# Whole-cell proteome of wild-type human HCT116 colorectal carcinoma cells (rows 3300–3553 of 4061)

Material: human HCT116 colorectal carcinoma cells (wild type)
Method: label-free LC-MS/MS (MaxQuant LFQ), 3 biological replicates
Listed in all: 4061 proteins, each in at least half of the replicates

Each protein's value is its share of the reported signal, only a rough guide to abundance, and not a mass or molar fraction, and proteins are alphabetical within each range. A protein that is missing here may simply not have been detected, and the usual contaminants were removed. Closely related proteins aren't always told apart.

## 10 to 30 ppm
ABCC2, ATP-binding cassette sub-family C member 2 [Q92887]
ABHD12, Lysophosphatidylserine lipase ABHD12 [Q8N2K0]
ABHD16A, Phosphatidylserine lipase ABHD16A [O95870]
ABHD3, Phospholipase ABHD3 [Q8WU67]
ACSF2, Medium-chain acyl-CoA ligase ACSF2, mitochondrial [Q96CM8]
ACTR10, Actin-related protein 10 [Q9NZ32]
ADAM10, Disintegrin and metalloproteinase domain-containing protein 10 [O14672]
ADAM15, Disintegrin and metalloproteinase domain-containing protein 15 [Q13444]
AHCYL1, S-adenosylhomocysteine hydrolase-like protein 1 [O43865]
AIDA, Axin interactor, dorsalization-associated protein [Q96BJ3]
AK6, Adenylate kinase isoenzyme 6 [Q9Y3D8]
AKAP13, A-kinase anchor protein 13 [Q12802]
ANAPC5, Anaphase-promoting complex subunit 5 [Q9UJX4]
ANKFY1, Rabankyrin-5 [Q9P2R3]
ANKLE2, Ankyrin repeat and LEM domain-containing protein 2 [Q86XL3]
ARHGAP29, Rho GTPase-activating protein 29 [Q52LW3]
ARIH1, E3 ubiquitin-protein ligase ARIH1 [Q9Y4X5]
ASCC1, Activating signal cointegrator 1 complex subunit 1 [Q8N9N2]
ASL, Argininosuccinate lyase [P04424]
ATG3, Ubiquitin-like-conjugating enzyme ATG3 [Q9NT62]
ATN1, Atrophin-1 [P54259]
ATP1A3, Sodium/potassium-transporting ATPase subunit alpha-3 [P13637]
ATP2B4, Plasma membrane calcium-transporting ATPase 4 [P23634]
ATP6AP2, Renin receptor [O75787]
ATR, Serine/threonine-protein kinase ATR [Q13535]
BABAM1, BRISC and BRCA1-A complex member 1 [Q9NWV8]
BAG4, BAG family molecular chaperone regulator 4 [O95429]
BCKDHB, 2-oxoisovalerate dehydrogenase subunit beta, mitochondrial [P21953]
BET1, BET1 homolog [O15155]
CANT1, Soluble calcium-activated nucleotidase 1 [Q8WVQ1]
CARMIL1, F-actin-uncapping protein LRRC16A [Q5VZK9]
CBFB, Core-binding factor subunit beta [Q13951]
CCDC97, Coiled-coil domain-containing protein 97 [Q96F63]
CD59, CD59 glycoprotein [P13987]
CD9, CD9 antigen [P21926]
CDC16, Cell division cycle protein 16 homolog [Q13042]
CDIPT, CDP-diacylglycerol--inositol 3-phosphatidyltransferase [O14735]
CHCHD1, Small ribosomal subunit protein mS37 [Q96BP2]
CHCHD3, MICOS complex subunit MIC19 [Q9NX63]
CHEK2, Serine/threonine-protein kinase Chk2 [O96017]
CHLSN, Protein cholesin [Q9BRJ6]
CHTOP, Chromatin target of PRMT1 protein [Q9Y3Y2]
CISD1, CDGSH iron-sulfur domain-containing protein 1 [Q9NZ45]
CLMN, Calmin [Q96JQ2]
CMSS1, Protein CMSS1 [Q9BQ75]
COA6, Cytochrome c oxidase assembly factor 6 homolog [Q5JTJ3]
COASY, Bifunctional coenzyme A synthase [Q13057]
COG1, Conserved oligomeric Golgi complex subunit 1 [Q8WTW3]
COG2, Conserved oligomeric Golgi complex subunit 2 [Q14746]
COG5, Conserved oligomeric Golgi complex subunit 5 [Q9UP83]
COPS5, COP9 signalosome complex subunit 5 [Q92905]
CREBBP/EP300, CREB-binding protein [Q92793]
CSK, Tyrosine-protein kinase CSK [P41240]
CSNK1D/CSNK1E, Casein kinase I isoform delta [P48730]
CWF19L1, CWF19-like protein 1 [Q69YN2]
CYP4F11, Cytochrome P450 4F11 [Q9HBI6]
DCAF16, DDB1- and CUL4-associated factor 16 [Q9NXF7]
DESI2, Deubiquitinase DESI2 [Q9BSY9]
DHRS1, Dehydrogenase/reductase SDR family member 1 [Q96LJ7]
DHTKD1, 2-oxoadipate dehydrogenase complex component E1 [Q96HY7]
DIP2B, Disco-interacting protein 2 homolog B [Q9P265]
DNAJC19, Mitochondrial import inner membrane translocase subunit TIM14 [Q96DA6]
DOLPP1, Dolichyldiphosphatase 1 [Q86YN1]
DRG2, Developmentally-regulated GTP-binding protein 2 [P55039]
DTYMK, Thymidylate kinase [P23919]
EIF2B1, Translation initiation factor eIF2B subunit alpha [Q14232]
ELP2, Elongator complex protein 2 [Q6IA86]
ENSA, Alpha-endosulfine [O43768]
ERAP1, Endoplasmic reticulum aminopeptidase 1 [Q9NZ08]
ERC1, ELKS/Rab6-interacting/CAST family member 1 [Q8IUD2]
ERCC3, General transcription and DNA repair factor IIH helicase/translocase subunit XPB [P19447]
ERGIC3, Endoplasmic reticulum-Golgi intermediate compartment protein 3 [Q9Y282]
ERI3, ERI1 exoribonuclease 3 [O43414]
EXOC5, Exocyst complex component 5 [O00471]
EXOC6B, Exocyst complex component 6B [Q9Y2D4]
EXOC7, Exocyst complex component 7 [Q9UPT5]
FAM50A, Protein FAM50A [Q14320]
FAM91A1, Protein FAM91A1 [Q658Y4]
FAM98A, Protein FAM98A [Q8NCA5]
FLOT1, Flotillin-1 [O75955]
FLOT2, Flotillin-2 [Q14254]
FN3KRP, Ketosamine-3-kinase [Q9HA64]
FUCA1, Tissue alpha-L-fucosidase [P04066]
GABPA, GA-binding protein alpha chain [Q06546]
GCAT, 2-amino-3-ketobutyrate coenzyme A ligase, mitochondrial [O75600]
GFUS, GDP-L-fucose synthase [Q13630]
GINS4, DNA replication complex GINS protein SLD5 [Q9BRT9]
GLMN, Glomulin [Q92990]
GNL3L, Guanine nucleotide-binding protein-like 3-like protein [Q9NVN8]
GOPC, Golgi-associated PDZ and coiled-coil motif-containing protein [Q9HD26]
GPN1, GPN-loop GTPase 1 [Q9HCN4]
GSE1, Genetic suppressor element 1 [Q14687]
GTPBP3, 5-taurinomethyluridine-[tRNA] synthase subunit GTPB3, mitochondrial [Q969Y2]
GUF1, Translation factor GUF1, mitochondrial [Q8N442]
GYG1, Glycogenin-1 [P46976]
HERC4, Probable E3 ubiquitin-protein ligase HERC4 [Q5GLZ8]
HID1, Protein HID1 [Q8IV36]
HIF1AN, Hypoxia-inducible factor 1-alpha inhibitor [Q9NWT6]
HMCES, Abasic site processing protein HMCES [Q96FZ2]
HS2ST1, Heparan sulfate 2-O-sulfotransferase 1 [Q7LGA3]
HSPA13, Heat shock 70 kDa protein 13 [P48723]
IAH1, Isoamyl acetate-hydrolyzing esterase 1 homolog [Q2TAA2]
IFIT5, Interferon-induced protein with tetratricopeptide repeats 5 [Q13325]
IGSF3, Immunoglobulin superfamily member 3 [O75054]
ISCU, Iron-sulfur cluster assembly enzyme ISCU [Q9H1K1]
ITPK1, Inositol-tetrakisphosphate 1-kinase [Q13572]
KDSR, 3-ketodihydrosphingosine reductase [Q06136]
KIF21A, Kinesin-like protein KIF21A [Q7Z4S6]
KIF4A, Chromosome-associated kinesin KIF4A [O95239]
LIN7C, Protein lin-7 homolog C [Q9NUP9]
LMAN2L, VIP36-like protein [Q9H0V9]
LONP2, Lon protease homolog 2, peroxisomal [Q86WA8]
LRCH3, DISP complex protein LRCH3 [Q96II8]
LSM12, Protein LSM12 [Q3MHD2]
LSM14A, Protein LSM14 homolog A [Q8ND56]
MAN1B1, Endoplasmic reticulum mannosyl-oligosaccharide 1,2-alpha-mannosidase [Q9UKM7]
MAN2B1, Lysosomal alpha-mannosidase [O00754]
MAP4K4, Mitogen-activated protein kinase kinase kinase kinase 4 [O95819]
MAPRE2, Microtubule-associated protein RP/EB family member 2 [Q15555]
MCCC1, Methylcrotonoyl-CoA carboxylase subunit alpha, mitochondrial [Q96RQ3]
MCFD2, Multiple coagulation factor deficiency protein 2 [Q8NI22]
MEAF6, Chromatin modification-related protein MEAF6 [Q9HAF1]
MED13L, Mediator of RNA polymerase II transcription subunit 13-like [Q71F56]
MED27, Mediator of RNA polymerase II transcription subunit 27 [Q6P2C8]
MED9, Mediator of RNA polymerase II transcription subunit 9 [Q9NWA0]
MELTF, Melanotransferrin [P08582]
METTL3, N(6)-adenosine-methyltransferase catalytic subunit METTL3 [Q86U44]
MGA, MAX gene-associated protein [Q8IWI9]
MIA2, Melanoma inhibitory activity protein 2 [Q96PC5]
MMAB, Corrinoid adenosyltransferase MMAB [Q96EY8]
MRPS6, Small ribosomal subunit protein bS6m [P82932]
MT-ATP8, ATP synthase F(0) complex subunit 8 [P03928]
MTA3, Metastasis-associated protein MTA3 [Q9BTC8]
MTARC1, Mitochondrial amidoxime-reducing component 1 [Q5VT66]
MTFR1L, Mitochondrial fission regulator 1-like [Q9H019]
MTIF2, Translation initiation factor IF-2, mitochondrial [P46199]
NAA50, N-alpha-acetyltransferase 50 [Q9GZZ1]
NACC1, Nucleus accumbens-associated protein 1 [Q96RE7]
NAGK, N-acetyl-D-glucosamine kinase [Q9UJ70]
NARS2, Asparaginyl-tRNA synthetase [Q96I59]
NAXD, ATP-dependent (S)-NAD(P)H-hydrate dehydratase [Q8IW45]
NCDN, Neurochondrin [Q9UBB6]
NDUFAF4, NADH dehydrogenase [ubiquinone] 1 alpha subcomplex assembly factor 4 [Q9P032]
NFATC2IP, NFATC2-interacting protein [Q8NCF5]
NIPBL, Nipped-B-like protein [Q6KC79]
NIPSNAP3A, Protein NipSnap homolog 3A [Q9UFN0]
NPC1, NPC intracellular cholesterol transporter 1 [O15118]
NSMCE4A, Non-structural maintenance of chromosomes element 4 homolog A [Q9NXX6]
NUDCD2, NudC domain-containing protein 2 [Q8WVJ2]
NUDCD3, NudC domain-containing protein 3 [Q8IVD9]
NUDT15, Nucleotide triphosphate diphosphatase NUDT15 [Q9NV35]
ORC5, Origin recognition complex subunit 5 [O43913]
OSBPL9, Oxysterol-binding protein-related protein 9 [Q96SU4]
P4HTM, Transmembrane prolyl 4-hydroxylase [Q9NXG6]
PAIP2, Polyadenylate-binding protein-interacting protein 2 [Q9BPZ3]
PALM2AKAP2, PALM2-AKAP2 fusion protein [Q9Y2D5]
PATL1, Protein PAT1 homolog 1 [Q86TB9]
PCCA, Propionyl-CoA carboxylase alpha chain, mitochondrial [P05165]
PCF11, Pre-mRNA cleavage complex 2 protein Pcf11 [O94913]
PDZD8, PDZ domain-containing protein 8 [Q8NEN9]
PELO, Protein pelota homolog [Q9BRX2]
PEX11B, Peroxisomal membrane protein 11B [O96011]
PHF10, PHD finger protein 10 [Q8WUB8]
PHLDB2, Pleckstrin homology-like domain family B member 2 [Q86SQ0]
PLD2, Phospholipase D2 [O14939]
POLA2, DNA polymerase alpha subunit B [Q14181]
PPIC, Peptidyl-prolyl cis-trans isomerase C [P45877]
PPP2R5E, Serine/threonine-protein phosphatase 2A 56 kDa regulatory subunit epsilon isoform [Q16537]
PRIM2, DNA primase large subunit [P49643]
PRKAA1, 5'-AMP-activated protein kinase catalytic subunit alpha-1 [Q13131]
PRKAB1, 5'-AMP-activated protein kinase subunit beta-1 [Q9Y478]
PRKCA, Protein kinase C alpha type [P17252]
PRKCD, Protein kinase C delta type [Q05655]
PRNP, Major prion protein [P04156]
PRPF38A, Pre-mRNA-splicing factor 38A [Q8NAV1]
PTCD1, Pentatricopeptide repeat-containing protein 1, mitochondrial [O75127]
PUM2, Pumilio homolog 2 [Q8TB72]
PYCR3, Pyrroline-5-carboxylate reductase 3 [Q53H96]
PYGO2, Pygopus homolog 2 [Q9BRQ0]
RBM27, RNA-binding protein 27 [Q9P2N5]
RBM33, RNA-binding protein 33 [Q96EV2]
RBM4B, RNA-binding protein 4B [Q9BQ04]
REXO4, RNA exonuclease 4 [Q9GZR2]
RFX1, MHC class II regulatory factor RFX1 [P22670]
RHOT1, Mitochondrial Rho GTPase 1 [Q8IXI2]
RING1, E3 ubiquitin-protein ligase RING1 [Q06587]
RNF213, E3 ubiquitin-protein ligase RNF213 [Q63HN8]
RNF214, RING finger protein 214 [Q8ND24]
ROCK1, Rho-associated protein kinase 1 [Q13464]
RPS27L, Ribosomal protein eS27-like [Q71UM5]
RPUSD3, Mitochondrial mRNA pseudouridine synthase RPUSD3 [Q6P087]
SAMD1, Sterile alpha motif domain-containing protein 1 [Q6SPF0]
SAP30, Histone deacetylase complex subunit SAP30 [O75446]
SFXN3, Sideroflexin-3 [Q9BWM7]
SIX4, Homeobox protein SIX4 [Q9UIU6]
SKI, Ski oncogene [P12755]
SLAIN2, SLAIN motif-containing protein 2 [Q9P270]
SLC39A11, Zinc transporter ZIP11 [Q8N1S5]
SLTM, SAFB-like transcription modulator [Q9NWH9]
SMAP, Small acidic protein [O00193]
SMG1, Serine/threonine-protein kinase SMG1 [Q96Q15]
SNIP1, Smad nuclear-interacting protein 1 [Q8TAD8]
SNX3, Sorting nexin-3 [O60493]
SORL1, Sortilin-related receptor [Q92673]
SP1, Transcription factor Sp1 [P08047]
SP100, Nuclear autoantigen Sp-100 [P23497]
SPEN, Msx2-interacting protein [Q96T58]
STAT2, Signal transducer and activator of transcription 2 [P52630]
STOM, Stomatin [P27105]
STUB1, E3 ubiquitin-protein ligase CHIP [Q9UNE7]
STX3, Syntaxin-3 [Q13277]
STX8, Syntaxin-8 [Q9UNK0]
SUMF1, Formylglycine-generating enzyme [Q8NBK3]
SUZ12, Polycomb protein SUZ12 [Q15022]
TAP2, Antigen peptide transporter 2 [Q03519]
TASOR, Protein TASOR [Q9UK61]
TAX1BP3, Tax1-binding protein 3 [O14907]
TEX264, Testis-expressed protein 264 [Q9Y6I9]
TIA1, Cytotoxic granule associated RNA binding protein TIA1 [P31483]
TIMM8B, Mitochondrial import inner membrane translocase subunit Tim8 B [Q9Y5J9]
TMED1, Transmembrane emp24 domain-containing protein 1 [Q13445]
TMEM201, Transmembrane protein 201 [Q5SNT2]
TMEM222, Transmembrane protein 222 [Q9H0R3]
TMT1B, Thiol S-methyltransferase TMT1B [Q6UX53]
TNFAIP2, Tumor necrosis factor alpha-induced protein 2 [Q03169]
TNRC6B, Trinucleotide repeat-containing gene 6B protein [Q9UPQ9]
TPBG, Trophoblast glycoprotein [Q13641]
TRIM32, E3 ubiquitin-protein ligase TRIM32 [Q13049]
TRIM33, E3 ubiquitin-protein ligase TRIM33 [Q9UPN9]
TRIM59, Tripartite motif-containing protein 59 [Q8IWR1]
UBE2H, Ubiquitin-conjugating enzyme E2 H [P62256]
UBE2L6, Ubiquitin/ISG15-conjugating enzyme E2 L6 [O14933]
UBE4B, Ubiquitin conjugation factor E4 B [O95155]
UGT8, 2-hydroxyacylsphingosine 1-beta-galactosyltransferase [Q16880]
URI1, Unconventional prefoldin RPB5 interactor 1 [O94763]
USP13, Ubiquitin carboxyl-terminal hydrolase 13 [Q92995]
USP3, Ubiquitin carboxyl-terminal hydrolase 3 [Q9Y6I4]
USP48, Ubiquitin carboxyl-terminal hydrolase 48 [Q86UV5]
UTP11, Probable U3 small nucleolar RNA-associated protein 11 [Q9Y3A2]
VCPIP1, Deubiquitinating protein VCPIP1 [Q96JH7]
VPS16, Vacuolar protein sorting-associated protein 16 homolog [Q9H269]
VPS37A, Vacuolar protein sorting-associated protein 37A [Q8NEZ2]
WASHC5, WASH complex subunit 5 [Q12768]
WFS1, Wolframin [O76024]
ZBTB20, Zinc finger and BTB domain-containing protein 20 [Q9HC78]
ZBTB7B, Zinc finger and BTB domain-containing protein 7B [O15156]
ZC3H11A, Zinc finger CCCH domain-containing protein 11A [O75152]
ZC3H7A, Zinc finger CCCH domain-containing protein 7A [Q8IWR0]
ZC3H7B, Zinc finger CCCH domain-containing protein 7B [Q9UGR2]
ZFAND1, AN1-type zinc finger protein 1 [Q8TCF1]
ZFPL1, Zinc finger protein-like 1 [O95159]
ZNF281, Zinc finger protein 281 [Q9Y2X9]
ZNF384, Zinc finger protein 384 [Q8TF68]
ZNF687, Zinc finger protein 687 [Q8N1G0]